Acute insulin response of phosphorylation in MitoParaquat-treated mouse 3T3-L1 adipocytes (rows 1–151 of 1511)

Cultured mouse 3T3-L1 adipocytes were treated for 2 hours with MitoParaquat, a mitochondria-targeted compound that generates superoxide inside mitochondria, then serum-starved and stimulated with 100 nM insulin or vehicle for 10 minutes. Phosphopeptides were enriched from whole-cell digests and quantified label-free. Mitochondrial oxidants are one proposed driver of insulin resistance.

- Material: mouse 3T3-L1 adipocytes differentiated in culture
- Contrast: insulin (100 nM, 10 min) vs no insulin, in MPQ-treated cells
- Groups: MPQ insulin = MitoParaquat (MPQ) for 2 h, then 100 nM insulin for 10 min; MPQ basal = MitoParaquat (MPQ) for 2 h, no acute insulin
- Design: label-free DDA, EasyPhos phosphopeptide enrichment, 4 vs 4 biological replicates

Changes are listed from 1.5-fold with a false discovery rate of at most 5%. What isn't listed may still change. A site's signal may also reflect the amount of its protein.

Of 15516 phosphorylation sites compared, 1245 were higher and 266 lower in “MPQ insulin” than in “MPQ basal”.

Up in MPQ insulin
- Serine/arginine repetitive matrix protein 2 (Srrm2 S559) [Q8BTI8]: 610×, 2/2 agree
- Transforming acidic coiled-coil-containing protein 2 (Tacc2 T521) [Q9JJG0]: 520×, 4/4 agree
- Pleckstrin homology domain-containing family M member 1 (Plekhm1 S433) [Q7TSI1]: 140×, 4/4 agree
- Ras association (RalGDS/AF-6) and pleckstrin homology domains 1 (Raph1 S861) [F2Z3U3]: 130×, 4/4 agree
- Small ribosomal subunit protein eS6 (Rps6 S235) [P62754]: 100×, 4/4 agree
- AT-rich interactive domain-containing protein 1A (Arid1a S706) [A2BH40]: 69×, 2/2 agree
- Centrosomal protein of 170 kDa protein B (Cep170b S539) [Q80U49]: 62×, 2/2 agree
- cGMP-inhibited 3',5'-cyclic phosphodiesterase 3B (Pde3b S536) [Q61409]: 60×, 4/4 agree
- KH domain-containing, RNA-binding, signal transduction-associated protein 1 (Khdrbs1 T61) [Q60749]: 57×, 3/3 agree
- Homeobox protein cut-like 1 (Cux1 S1467) [P53564]: 54×, 4/4 agree
- TBC1 domain family member 4 (Tbc1d4 S761) [Q8BYJ6]: 52×, 4/4 agree
- TBC1 domain family member 4 (Tbc1d4 S764) [Q8BYJ6]: 52×, 4/4 agree
- Small ribosomal subunit protein eS6 (Rps6 S240) [P62754]: 49×, 4/4 agree
- 182 kDa tankyrase-1-binding protein (Tnks1bp1 T1025) [P58871]: 46×, 4/4 agree
- Afadin (Afdn S1795) [Q9QZQ1]: 45×, 4/4 agree
- TBC1 domain family member 4 (Tbc1d4 T759) [Q8BYJ6]: 45×, 4/4 agree
- Ubiquitin-associated protein 1 (Ubap1 S146) [Q8BH48]: 44×, 4/4 agree
- Serine/threonine-protein kinase ULK1 (Ulk1 S614) [O70405]: 42×, 4/4 agree
- Insulin receptor substrate 1 (Irs1 S307) [P35569]: 41×, 4/4 agree
- Mitogen-activated protein kinase 3 (Mapk3 T203) [Q63844]: 41×, 4/4 agree
- Protein NDRG2 (Ndrg2 S352) [Q9QYG0]: 40×, 3/3 agree
- cGMP-inhibited 3',5'-cyclic phosphodiesterase 3B (Pde3b S474) [Q61409]: 39×, 4/4 agree
- Small ribosomal subunit protein eS6 (Rps6 S236) [P62754]: 39×, 4/4 agree
- Nucleoprotein TPR (Tpr T2205) [F6ZDS4]: 36×, 4/4 agree
- Testis-expressed protein 2 (Tex2 T268) [Q6ZPJ0]: 36×, 4/4 agree
- IQ motif and SEC7 domain-containing protein 1 (Iqsec1 S223) [Q8R0S2]: 36×, 4/4 agree
- Pleckstrin homology domain-containing family G member 3 (Plekhg3 S1138) [Q4VAC9]: 36×, 3/3 agree
- Mitogen-activated protein kinase 1 (Mapk1 Y185) [P63085]: 35×, 4/4 agree
- Protein ZNRD2 (Znrd2 S104) [P56873]: 32×, 2/2 agree
- cGMP-inhibited 3',5'-cyclic phosphodiesterase 3B (Pde3b S421) [Q61409]: 32×, 4/4 agree
- Sorting nexin-2 (Snx2 T106) [Q9CWK8]: 32×, 2/2 agree
- Eukaryotic translation initiation factor 4E-binding protein 2 (Eif4ebp2 T70) [P70445]: 31×, 4/4 agree
- CTTNBP2 N-terminal-like protein (Cttnbp2nl S567) [Q99LJ0]: 28×, 4/4 agree
- ADP-ribosylation factor-binding protein GGA2 (Gga2 S418) [Q6P5E6]: 28×, 4/4 agree
- A-kinase anchor protein 12 (Akap12 S273) [Q9WTQ5]: 28×, 4/4 agree
- Mitogen-activated protein kinase 3 (Mapk3 Y205) [Q63844]: 27×, 4/4 agree
- Protein IWS1 homolog (Iws1 S666) [Q8C1D8]: 26×, 4/4 agree
- Acetyl-CoA carboxylase 1 (Acaca S5) [Q5SWU9]: 25×, 4/4 agree
- Ribosomal protein S6 kinase alpha-3 (Rps6ka3 S375) [P18654]: 25×, 4/4 agree
- Inactive rhomboid protein 2 (Rhbdf2 S298) [Q80WQ6]: 25×, 4/4 agree
- Inactive rhomboid protein 2 (Rhbdf2 S295) [Q80WQ6]: 25×, 4/4 agree
- Integrin beta-1-binding protein 1 (Itgb1bp1 S16 and/or S17) [O35671]: 24×, 3/3 agree
- Proline-rich AKT1 substrate 1 (Akt1s1 T247) [Q9D1F4]: 24×, 4/4 agree
- Programmed cell death protein 4 (Pdcd4 S76) [Q61823]: 24×, 4/4 agree
- A-kinase anchor protein 12 (Akap12 T272) [Q9WTQ5]: 24×, 4/4 agree
- Negative elongation factor A (Nelfa T277) [Q8BG30]: 23×, 4/4 agree
- Insulin receptor substrate 1 (Irs1 Y935) [P35569]: 23×, 4/4 agree
- Pleckstrin homology domain-containing family G member 3 (Plekhg3 S1136) [Q4VAC9]: 23×, 4/4 agree
- Sperm-associated antigen 7 (Spag7 S219) [Q7TNE3]: 22×, 4/4 agree
- Perilipin-3 (Plin3 S245) [Q9DBG5]: 22×, 4/4 agree

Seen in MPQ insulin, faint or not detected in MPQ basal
- Serine/threonine-protein phosphatase 2A 56 kDa regulatory subunit beta isoform (Ppp2r5b S13) [Q6PD28]: 4/4 replicates
- Insulin-like growth factor 1 receptor (Igf1r Y1163) [Q60751]: 4/4 replicates
- PHD finger protein 3 (Phf3 S656) [B2RQG2]: 4/4 replicates
- CREB-regulated transcription coactivator 2 (Crtc2 S457) [Q3U182]: 4/4 replicates
- Insulin receptor substrate 1 (Irs1 S498) [P35569]: 4/4 replicates
- Ras-related GTP-binding protein C (Rragc S2) [Q99K70]: 4/4 replicates
- Tensin-1 (Tns1 S574) [E9Q0S6]: 4/4 replicates
- Fibroblast growth factor receptor substrate 2 (Frs2 T138) [Q8C180]: 4/4 replicates
- UBX domain-containing protein 1 (Ubxn1 S187) [Q922Y1]: 4/4 replicates
- Insulin receptor substrate 2 (Irs2 T1189) [P81122]: 4/4 replicates
- pre-mRNA 3' end processing protein WDR33 (Wdr33 S1213) [Q8K4P0]: 4/4 replicates
- Rab3 GTPase-activating protein catalytic subunit (Rab3gap1 S536) [Q80UJ7]: 4/4 replicates
- Serine/threonine-protein phosphatase 2A 56 kDa regulatory subunit beta isoform (Ppp2r5b S20) [Q6PD28]: 4/4 replicates
- Serine/threonine-protein phosphatase 2A 56 kDa regulatory subunit beta isoform (Ppp2r5b S16) [Q6PD28]: 4/4 replicates
- RAF proto-oncogene serine/threonine-protein kinase (Raf1 S29) [Q99N57]: 4/4 replicates
- Probable ATP-dependent RNA helicase DDX20 (Ddx20 S679) [Q9JJY4]: 4/4 replicates
- Akap11 S434 [E9Q774]: 4/4 replicates
- Tensin-1 (Tns1 S575) [E9Q0S6]: 4/4 replicates
- 5'-AMP-activated protein kinase subunit gamma-2 (Prkag2 S135) [Q91WG5]: 4/4 replicates
- Mitogen-activated protein kinase 3 (Mapk3 T208) [Q63844]: 4/4 replicates
- Receptor expression-enhancing protein 3 (Reep3 Y170) [Q99KK1]: 4/4 replicates
- Mitochondrial import receptor subunit TOM70 (Tomm70 S112) [Q9CZW5]: 4/4 replicates
- pre-mRNA 3' end processing protein WDR33 (Wdr33 S1211) [Q8K4P0]: 4/4 replicates
- Regulator of cell cycle RGCC (Rgcc S65) [Q9DBX1]: 4/4 replicates
- Perilipin-4 (Plin4 S1136) [O88492]: 4/4 replicates
- TNFAIP3-interacting protein 1 (Tnip1 S448) [Q9WUU8]: 4/4 replicates
- La-related protein 1 (Larp1 T1047) [Q6ZQ58]: 4/4 replicates
- Insulin receptor substrate 1 (Irs1 S612) [P35569]: 4/4 replicates
- RAC-alpha serine/threonine-protein kinase (Akt1 Y474) [P31750]: 4/4 replicates
- Rho GTPase-activating protein 24 (Arhgap24 S624) [Q8C4V1]: 4/4 replicates
- Protein scribble homolog (Scrib S821) [Q80U72]: 4/4 replicates
- Mitotic deacetylase associated SANT domain protein (Mideas S693) [E9Q2I4]: 4/4 replicates
- Jupiter microtubule associated homolog 2 (Jpt2 S97) [Q6PGH2]: 4/4 replicates
- Supervillin (Svil S248) [Q8K4L3]: 4/4 replicates
- Swi5-dependent recombination DNA repair protein 1 homolog (Sfr1 S141) [Q8BP27]: 4/4 replicates
- Partner of Y14 and mago (Pym1 S138) [Q8CHP5]: 4/4 replicates
- Zinc finger protein 609 (Znf609 S467) [Q8BZ47]: 4/4 replicates
- Ras-related protein Rab-3D (Rab3d S10) [P35276]: 4/4 replicates
- Insulin-like growth factor 1 receptor (Igf1r Y1167) [Q60751]: 4/4 replicates
- Ubiquitin carboxyl-terminal hydrolase 10 (Usp10 S223) [P52479]: 4/4 replicates
- Transmembrane protein 209 (Tmem209 S131) [Q8BRG8]: 4/4 replicates
- Homeobox protein cut-like 1 (Cux1 S1210 and/or S1211) [P53564]: 4/4 replicates
- Mitochondrial fission factor (Mff T112) [Q6PCP5]: 4/4 replicates
- Putative Polycomb group protein ASXL2 (Asxl2 S590) [Q8BZ32]: 4/4 replicates
- RAC-beta serine/threonine-protein kinase (Akt2 S458) [Q60823]: 4/4 replicates
- RAC-alpha serine/threonine-protein kinase (Akt1 T479) [P31750]: 4/4 replicates
- Alsin (Als2 T1466) [Q920R0]: 4/4 replicates
- Ankyrin repeat and SAM domain-containing protein 1A (Anks1a S461) [P59672]: 4/4 replicates
- Nuclear envelope pore membrane protein POM 121 (Pom121 S588) [Q8K3Z9]: 4/4 replicates
- ATP-citrate synthase (Acly S459) [Q91V92]: 4/4 replicates
- Protein FAM13A (Fam13a S325) [Q8BGI4]: 4/4 replicates

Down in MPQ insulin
- Sorting nexin-2 (Snx2 S94) [Q9CWK8]: 15×, 2/2 agree
- Zinc finger C3HC-type protein 1 (Zc3hc1 S413) [Q80YV2]: 14×, 3/3 agree
- Transcription initiation factor TFIID subunit 9 (Taf9 S155) [Q8VI33]: 14×, 2/2 agree
- B-cell CLL/lymphoma 9-like protein (Bcl9l S988) [Q67FY2]: 12×, 2/2 agree
- Transcription elongation factor A protein 1 (Tcea1 S97) [P10711]: 10×, 4/4 agree
- Transcription elongation factor A protein 1 (Tcea1 S96) [P10711]: 10×, 4/4 agree
- Protein CBFA2T1 (Runx1t1 T575) [Q61909]: 10×, 2/2 agree
- Ankyrin repeat domain-containing protein 17 (Ankrd17 S2038) [Q99NH0]: 9.1×, 3/3 agree
- Uncharacterized protein C15orf39 homolog (MGI:1921461 T971) [Q3TEI4]: 9.1×, 4/4 agree
- Calcineurin-binding protein cabin-1 (Cabin1 T2116) [G3X8Q1]: 8.8×, 2/2 agree
- Plectin (Plec S4629) [Q9QXS1]: 8.6×, 4/4 agree
- Myocardin-related transcription factor A (Mrtfa T485) [Q8K4J6]: 8.1×, 4/4 agree
- Phosphorylase b kinase regulatory subunit alpha, liver isoform (Phka2 S729) [Q8BWJ3]: 7.8×, 4/4 agree
- Ras association (RalGDS/AF-6) and pleckstrin homology domains 1 (Raph1 S850) [F2Z3U3]: 7.3×, 2/2 agree
- General transcription factor IIF subunit 1 (Gtf2f1 S436) [Q3THK3]: 7.2×, 3/3 agree
- Sorbin and SH3 domain-containing protein 1 (Sorbs1 S1205) [Q62417]: 7×, 4/4 agree
- Serine/arginine repetitive matrix protein 2 (Srrm2 T1926) [Q8BTI8]: 6.9×, 2/2 agree
- AT-rich interactive domain-containing protein 4A (Arid4a S147) [F8VPQ2]: 6.5×, 2/2 agree
- Zinc finger protein 106 (Znf106 S909) [O88466]: 6.5×, 3/3 agree
- Protein scribble homolog (Scrib T812) [Q80U72]: 6.4×, 4/4 agree
- Serine/threonine-protein kinase MRCK beta (Cdc42bpb S1688) [Q7TT50]: 6.4×, 4/4 agree
- FK506-binding protein 15 (Fkbp15 S317) [Q6P9Q6]: 6.3×, 4/4 agree
- Sorbin and SH3 domain-containing protein 1 (Sorbs1 T1207) [Q62417]: 6.2×, 4/4 agree
- Phosphatidylinositide phosphatase SAC2 (Inpp5f S946) [Q8CDA1]: 6×, 2/2 agree
- RB1-inducible coiled-coil protein 1 (Rb1cc1 S1366) [Q9ESK9]: 5.8×, 3/3 agree
- Uncharacterized protein C15orf39 homolog (MGI:1921461 S972) [Q3TEI4]: 5.7×, 4/4 agree
- Eukaryotic translation initiation factor 4 gamma 1 (Eif4g1 S1081) [Q6NZJ6]: 5.4×, 4/4 agree
- Receptor-interacting serine/threonine-protein kinase 1 (Ripk1 T21) [Q60855]: 5.3×, 2/2 agree
- Ankyrin repeat domain-containing protein 17 (Ankrd17 S2040) [Q99NH0]: 5×, 3/3 agree
- ATP-binding cassette sub-family F member 1 (Abcf1 S103) [Q6P542]: 5×, 4/4 agree
- Actin filament-associated protein 1 (Afap1 S665) [Q80YS6]: 5×, 3/3 agree
- Perilipin-1 (Plin1 S81) [Q8CGN5]: 4.9×, 4/4 agree
- Electrogenic sodium bicarbonate cotransporter 1 (Slc4a4 S256) [O88343]: 4.8×, 3/3 agree
- Hormone-sensitive lipase (Lipe S651) [P54310]: 4.7×, 4/4 agree
- Microtubule-associated serine/threonine-protein kinase 3 (Mast3 S1217) [Q3U214]: 4.7×, 3/3 agree
- Phosphorylase b kinase regulatory subunit beta (Phkb S19) [Q7TSH2]: 4.6×, 4/4 agree
- Transformation/transcription domain-associated protein (Trrap S749) [Q80YV3]: 4.3×, 4/4 agree
- Perilipin-1 (Plin1 S410) [Q8CGN5]: 4.3×, 4/4 agree
- AT-rich interactive domain-containing protein 4A (Arid4a S159) [F8VPQ2]: 4.2×, 3/3 agree
- Mitogen-activated protein kinase kinase kinase 7 (Map3k7 S427) [Q62073]: 4.1×, 3/3 agree
- Mitogen-activated protein kinase kinase kinase kinase 3 (Map4k3 S422) [Q99JP0]: 4×, 4/4 agree
- Paralemmin-1 (Palm S112) [Q9Z0P4]: 4×, 4/4 agree
- AT-rich interactive domain-containing protein 4A (Arid4a S160) [F8VPQ2]: 4×, 3/3 agree
- Pleckstrin homology-like domain family B member 1 (Phldb1 T518) [Q6PDH0]: 3.9×, 4/4 agree
- Electrogenic sodium bicarbonate cotransporter 1 (Slc4a4 T254) [O88343]: 3.9×, 4/4 agree
- cAMP-regulated phosphoprotein 19 (Arpp19 S104) [P56212]: 3.9×, 4/4 agree
- Endonuclease/exonuclease/phosphatase family domain-containing protein 1 (Eepd1 S25) [Q3TGW2]: 3.9×, 4/4 agree
- Protein FAM171A2 (Fam171a2 T787) [A2A699]: 3.8×, 3/3 agree
- Hormone-sensitive lipase (Lipe S512) [P54310]: 3.8×, 4/4 agree
- Rho GTPase-activating protein 24 (Arhgap24 T392) [Q8C4V1]: 3.8×, 4/4 agree

Insulin raises phosphorylation of classic pathway nodes: several Tbc1d4 (AS160) sites, Pde3b, ribosomal protein S6, ULK1 S614, and the ERK1/2 activation loops, with IGF1R Y1163 and sites on IRS1 and IRS2 seen only after insulin.